Title: UPF0317 protein C14orf159, mitochondrial (C14orf159) in Homo sapiens [H0YB09]

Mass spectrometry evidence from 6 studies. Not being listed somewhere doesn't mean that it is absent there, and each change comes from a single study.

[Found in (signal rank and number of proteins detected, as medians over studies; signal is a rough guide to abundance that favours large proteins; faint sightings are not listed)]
- breast: no. 2300 of 7300 (1 study)
- AML cells: no. 2800 of 5700 (1 study)
- brain microvascular endothelial cells: no. 2700 of 4400 (2 studies, 2500 to 2900)
- giant cell tumor of bone cells: no. 4600 of 7000 (1 study)
- osteoblasts: no. 4900 of 7100 (1 study)

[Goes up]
- E326K GCase overexpression vs empty vector, in human Flp-In T-REx HEK293 cells inducibly expressing V5-FLAG-tagged GCase or empty vector: 1.5-fold (n=2)

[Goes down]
- triple-negative breast tumor vs matched adjacent non-tumor tissue, in surgically resected breast tissue from patients with triple-negative breast cancer: 1.5-fold (n=9)